## PA14_14170, Putative glutathione S-transferase in Pseudomonas aeruginosa

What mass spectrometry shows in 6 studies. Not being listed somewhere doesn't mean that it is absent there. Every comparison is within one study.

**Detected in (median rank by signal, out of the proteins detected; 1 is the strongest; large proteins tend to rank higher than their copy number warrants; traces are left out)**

- cultured cells  no. 1100 of 2700 (5 studies, 910 to 1500)

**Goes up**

- 6 h vs 1 h of growth, in Pseudomonas aeruginosa PA14 liquid cultures: 1.6× (n=4)
- 10 h vs 1 h of growth, in Pseudomonas aeruginosa PA14 liquid cultures: 1.8× (n=4)

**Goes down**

- nutrient-replete growth vs 48 h nitrogen starvation, in Pseudomonas aeruginosa UCBPP-PA14 cells in MOPS minimal medium: 2.5× (n=4)
- 3 h vs 1 h of growth, in Pseudomonas aeruginosa PA14 liquid cultures: 1.5× (n=4)